Toxoplasma gondii TGGT1_295125 (Rhoptry protein ROP4)

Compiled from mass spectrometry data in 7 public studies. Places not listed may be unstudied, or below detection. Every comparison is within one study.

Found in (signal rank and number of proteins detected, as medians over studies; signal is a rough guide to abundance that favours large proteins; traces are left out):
  tachyzoites  no. 340 of 4400 (3 studies, 260 to 900)
  cultured cells  no. 340 of 2600 (1 study)

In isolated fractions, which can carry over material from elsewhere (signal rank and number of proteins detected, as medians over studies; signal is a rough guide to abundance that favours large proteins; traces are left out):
  tachyzoites, cytoskeleton  no. 37 of 980 (1 study)
  tachyzoites, exosomes  no. 42 of 320 (1 study)
  tachyzoites, ectosomes  no. 43 of 230 (1 study)
  tachyzoites, secreted proteins  no. 100 of 610 (1 study)
  tachyzoites, vesicle-depleted supernatant  no. 99 of 510 (1 study)

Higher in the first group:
  cultured human cells; Toxoplasma gondii infection vs uninfected: quantified only in infected (n=6)